## Interferon-gamma response of cultured human aortic endothelial cells

Primary human aortic endothelial cells were grown in culture and either left untreated or stimulated with interferon-gamma. This cytokine acts through the JAK–STAT1 pathway to induce antiviral, antigen-presentation and antimicrobial genes in many cell types, including the vascular lining.

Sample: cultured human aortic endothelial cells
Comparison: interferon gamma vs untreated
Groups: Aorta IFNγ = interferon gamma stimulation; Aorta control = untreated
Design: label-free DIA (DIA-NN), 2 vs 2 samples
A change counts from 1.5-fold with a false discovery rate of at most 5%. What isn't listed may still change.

Of 8193 proteins tested, 27 were higher and none lower in “Aorta IFNγ” than in “Aorta control”.

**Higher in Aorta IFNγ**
GBP4 – Guanylate-binding protein 4; 56×
GBP1 – Guanylate-binding protein 1; 37×
CTSS – Cathepsin S; 22×
GBP2 – Guanylate-binding protein 2; 15×
APOL3 – Apolipoprotein L3; 13×
TAP1 – Antigen peptide transporter 1; 13×
ISG20 – Interferon-stimulated gene 20 kDa protein; 13×
WARS1 – Tryptophan--tRNA ligase, cytoplasmic; 12×
TAP2 – Antigen peptide transporter 2; 10×
APOL2 – Apolipoprotein L2; 9×
PSMB10 – Proteasome subunit beta type-10; 8.8×
HAPLN3 – Hyaluronan and proteoglycan link protein 3; 8.3×
LGALS9 – Galectin-9; 7.4×
CEACAM1 – Cell adhesion molecule CEACAM1; 6.9×
PARP14 – Protein mono-ADP-ribosyltransferase PARP14; 6.5×
STAT2 – Signal transducer and activator of transcription 2; 6.1×
RNF213 – E3 ubiquitin-protein ligase RNF213; 6×
IFI35 – Interferon-induced 35 kDa protein; 5.7×
UBE2L6 – Ubiquitin/ISG15-conjugating enzyme E2 L6; 5.5×
SAMHD1 – Deoxynucleoside triphosphate triphosphohydrolase SAMHD1; 5.3×
TAPBP – Tapasin; 5.2×
NMI – N-myc-interactor; 5.1×
OAS3 – 2'-5'-oligoadenylate synthase 3; 4.9×
LAP3 – Cytosol aminopeptidase; 4.9×
DDX60 – Probable ATP-dependent RNA helicase DDX60; 4.7×
TRAFD1 – TRAF-type zinc finger domain-containing protein 1; 4.7×
NUB1 – NEDD8 ultimate buster 1; 3.8×

Most of the most strongly induced proteins are interferon targets. They include the guanylate-binding proteins GBP1, GBP2 and GBP4 and the peptide transporters TAP1 and TAP2, as well as the immunoproteasome subunit PSMB10 and tryptophanyl-tRNA synthetase WARS1.